## TCP1 – T-complex protein 1 subunit alpha, Gallus gallus

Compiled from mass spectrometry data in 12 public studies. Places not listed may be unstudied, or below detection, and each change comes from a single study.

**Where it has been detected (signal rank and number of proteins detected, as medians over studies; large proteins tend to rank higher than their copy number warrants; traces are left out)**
- DT40 cells — no. 76 of 5100 (2 studies, 61 to 92)
- brain — no. 130 of 6300 (1 study)
- chondrogenic micromass culture — no. 170 of 5900 (1 study)
- embryonic fibroblasts — no. 130 of 2300 (1 study)
- midbrain — no. 250 of 5800 (1 study)
- skeletal muscle — no. 140 of 1000 (1 study)
- bursa of Fabricius (Gallus gallus with Reticuloendotheliosis virus) — no. 460 of 5600 (1 study)
- liver — no. 400 of 3300 (2 studies, 160 to 640)
- breast muscle — no. 370 of 1300 (1 study)

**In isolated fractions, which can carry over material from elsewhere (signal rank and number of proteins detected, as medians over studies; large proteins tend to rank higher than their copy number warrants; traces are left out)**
- DT40 cells, chromatin — no. 260 of 4200 (1 study)
- pectoralis major muscle, sarcoplasmic reticulum — no. 340 of 1700 (1 study)

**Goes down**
- day 6 vs day 1 of chondrogenic culture — chondrogenic micromass cultures from chicken embryonic limb bud chondroprogenitor cells — 1.7× (n=3)

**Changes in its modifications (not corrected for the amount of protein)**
- S553 phosphorylation (Q5ZMG9): 4 h incubation at 37.8 °C vs diapause — chicken embryos (blastoderm) — 1.7× lower (n=3)